## Uridine 5'-monophosphate synthase (5574665) in Aedes aegypti

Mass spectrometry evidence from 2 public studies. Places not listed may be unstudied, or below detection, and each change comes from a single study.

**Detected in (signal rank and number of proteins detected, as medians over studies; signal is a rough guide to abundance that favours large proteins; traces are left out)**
embryo (Aedes aegypti with Wolbachia pipientis)	#580 of 1000 (1 study)
Aag-2 cells	#800 of 1400 (1 study)
testis (Aedes aegypti with Wolbachia pipientis)	#1200 of 2400 (1 study)